Title: Caffeic acid

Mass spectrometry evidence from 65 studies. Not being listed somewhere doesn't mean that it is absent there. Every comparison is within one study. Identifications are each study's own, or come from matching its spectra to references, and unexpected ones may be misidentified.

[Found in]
- feces (Homo sapiens) | 7 studies
- urine (Homo sapiens) | 6 studies
- blood plasma (Homo sapiens) | 3 studies
- saliva (Homo sapiens) | 3 studies
- leaf (Lactuca sativa) | 3 studies
- blood serum (Homo sapiens) | 2 studies
- leaf (Oryza sativa) | 2 studies
- leaf (Zea mays) | 2 studies
- edible part (Allium sativum) | 1 study
- seedling (Arabidopsis thaliana) | 1 study
- shoot (Arabidopsis thaliana) | 1 study
- plant tissue (Bletilla striata) | 1 study
- hypocotyl explant (Brassica napus) | 1 study
- duodenum (Canis lupus familiaris) | 1 study
- ileum (Canis lupus familiaris) | 1 study
- colon (Canis lupus familiaris) | 1 study
- rectum (Canis lupus familiaris) | 1 study
- blood serum (Canis lupus familiaris) | 1 study
- root (Cynodon transvaalensis with Belonolaimus longicaudatus) | 1 study
- fruit (Eriobotrya japonica) | 1 study
- cultured cells (Escherichia coli) | 1 study
- feces (Felis catus) | 1 study
- intestinal lumen (Homo sapiens) | 1 study
- stool (Homo sapiens) | 1 study
- amniotic fluid (Homo sapiens) | 1 study
- rectal tumor (Homo sapiens) | 1 study
- plant tissue (Hypericum longistylum) | 1 study
- leaf (Ipomoea batatas) | 1 study
- liver (Macaca fascicularis) | 1 study
- blood serum (Macaca fascicularis) | 1 study
- hepatic portal vein serum (Macaca fascicularis) | 1 study
- kidney cortex (Mus musculus) | 1 study
- cecal contents (Mus musculus with Clostridium sporogenes) | 1 study
- feces (Mus musculus with Clostridium sporogenes) | 1 study
- blood serum (Mus musculus) | 1 study
- urine (Mus musculus) | 1 study
- cecal contents (Mus musculus with Bacteroides thetaiotaomicron with Clostridium sporogenes with Escherichia coli) | 1 study
- cecal contents (Mus musculus with Bacteroides thetaiotaomicron with Clostridium sporogenes with Escherichia coli with Clostridioides difficile) | 1 study
- blood serum (Mus musculus with Anaerostipes sp.) | 1 study
- blood serum (Mus musculus with Citrobacter portucalensis) | 1 study
- urine (Mus musculus with Clostridium sporogenes) | 1 study
- cecal contents (Mus musculus) | 1 study
- cecal contents (Mus musculus with Eggerthella lenta) | 1 study
- large intestine contents (Mus musculus) | 1 study
- large intestine contents (Mus musculus with Eggerthella lenta) | 1 study
- small intestine contents (Mus musculus with Eggerthella lenta) | 1 study
- blood plasma (Mus musculus) | 1 study
- leaf (Nicotiana tabacum with Cucumber mosaic virus) | 1 study
- edible part (Ocimum basilicum) | 1 study
- leaf (Ocimum basilicum) | 1 study
- grain (Oryza sativa) | 1 study
- flag leaf (Oryza sativa) | 1 study
- rumen fluid (Ovis aries) | 1 study
- leaf (Panicum maximum) | 1 study
- leaf (Populus tremula x Populus tremuloides) | 1 study
- fruit (Prunus armeniaca) | 1 study
- heart (Rattus norvegicus) | 1 study
- liver (Rattus norvegicus) | 1 study
- blood serum (Rattus norvegicus) | 1 study
- urine (Rattus norvegicus) | 1 study
- mixed tissues (Sagittaria trifolia) | 1 study
- ovary (Solanum lycopersicum) | 1 study
- edible part (Solanum lycopersicum) | 1 study
- flag leaf (Triticum aestivum) | 1 study
- wine (Vitis vinifera) | 1 study
- shoot (Zea mays) | 1 study
- dental plaque (microbial community with Homo sapiens) | 1 study
- feces (microbial community with Canis lupus familiaris) | 1 study
- feces (microbial community with Homo sapiens) | 1 study

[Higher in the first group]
- urine of adult male Swiss Webster mice; Clostridium sporogenes mono-colonization vs germ-free: 5x (n=3)

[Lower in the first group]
- cecal contents of gnotobiotic Swiss Webster mice colonized with B. thetaiotaomicron, C. sporogenes and E. coli; wild-type vs toxin-deficient C. difficile R20291 infection: 1.8x (n=5)
- human feces; colorectal adenoma vs healthy controls: 7.7x (n=30)
- human feces; colorectal cancer vs healthy controls: 3.5x (n=30)
- flag leaves of bread wheat cultivar Sonalika; high temperature vs control temperature, 7 days: 3.2x (n=6)
- flag leaves of stay-green bread wheat genotype; high temperature vs control temperature, 10 days: 1.7x (n=6)
- leaves of in vitro cultured hybrid aspen T89 shoots; 2.0% PEG6000 vs no PEG6000 in AtGolS2 line 5: 1.7x (n=5)
- shoots of Arabidopsis thaliana accession Col-0; nitrogen deficiency vs nitrogen sufficient, both well watered: 1.5x (n=6)
- shoots of Arabidopsis thaliana accession Bur-0; mild drought vs well watered, both nitrogen sufficient: 1.6x (n=7)
- shoots of Arabidopsis thaliana accession Bur-0; nitrogen deficiency vs nitrogen sufficient, both well watered: 1.7x (n=7)
- shoots of Arabidopsis thaliana accession Bur-0; combined drought and nitrogen deficiency vs well watered nitrogen sufficient: 2.3x (n=7)
- shoots of Arabidopsis thaliana accession Cvi-0; combined drought and nitrogen deficiency vs well watered nitrogen sufficient: 2.4x (n=8)
- urine of adult male Swiss Webster mice; conventional microbiota vs germ-free: 3.7x (n=3)

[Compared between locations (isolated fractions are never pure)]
- intestinal contents of healthy adult dogs; colon vs ileum: 2.9x higher (n=6)